== Toll/interleukin-1 receptor domain-containing adapter protein (TIRAP) in Homo sapiens [P58753] ==

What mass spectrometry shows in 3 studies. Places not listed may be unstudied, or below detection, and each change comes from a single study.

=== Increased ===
- human Ff-I01 iPSCs differentiated into hepatocyte-like cells in 2D culture | day 7 of differentiation vs day 0 iPSCs | 1.9x (n=3)
- human Ff-I01 iPSCs differentiated into hepatocyte-like cells in 2D culture | day 9 of differentiation vs day 0 iPSCs | 2.4x (n=3)
- human Ff-I01 iPSCs differentiated into hepatocyte-like cells in 2D culture | day 11 of differentiation vs day 0 iPSCs | 2.3x (n=3)
- human Ff-I01 iPSCs differentiated into hepatocyte-like cells in 2D culture | day 13 of differentiation vs day 0 iPSCs | 2.6x (n=3); this study has 2 more such comparisons
- in vitro differentiated human SGBS adipocytes | 10 µM TCBPA vs DMSO (8 days) | 2x (n=4)

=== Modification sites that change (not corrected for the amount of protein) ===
- T124 and/or S139 and/or S140 phosphorylation (P58753): mononuclear cells from acute myeloid leukemia patient blood, snap-frozen | overnight delay vs direct processing, both snap-frozen | quantified only in overnight, snap-frozen (n=2)